== Cavia porcellus ZZEF1 – Uncharacterized protein ==

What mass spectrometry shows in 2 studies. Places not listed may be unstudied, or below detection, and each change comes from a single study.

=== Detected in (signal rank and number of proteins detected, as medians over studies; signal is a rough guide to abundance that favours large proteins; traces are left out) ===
• retina — rank 2900 of 6600 (1 study)
• choroid — rank 3900 of 6700 (1 study)

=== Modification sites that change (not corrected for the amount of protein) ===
• S1537 phosphorylation (XP_013007495.1): left ventricle free wall of guinea pig hearts | aortic constriction plus isoproterenol heart failure vs sham control | 1.6× higher (n=4)